**gGmpm9 (Maturation protein), Glycine max**

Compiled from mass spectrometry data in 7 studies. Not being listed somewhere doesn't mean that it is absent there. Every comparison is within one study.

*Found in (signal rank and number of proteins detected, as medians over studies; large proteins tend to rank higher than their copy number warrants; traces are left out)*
* seed; #72 of 1800 (2 studies, 65 to 79)
* tofu; #65 of 1300 (1 study)
* tempeh (microbial community with Glycine max); #71 of 1100 (1 study)
* alternative protein food; #210 of 4300 (1 study)
* soy milk; #56 of 160 (1 study)
* radicle; #390 of 3100 (1 study)

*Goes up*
* 50 mM CaCl2 vs water [radicles of germinating soybean seeds]: 3.4-fold (n=3)
* flooding (2 days) vs non-flooded, in wild type [roots including hypocotyl of 4-day-old soybean seedlings, cultivar Enrei]: 7.2-fold (n=3)
* flooding (2 days) vs non-flooded, in mutant line [roots including hypocotyl of 4-day-old soybean seedlings, flooding-tolerant mutant line]: 4.7-fold (n=3)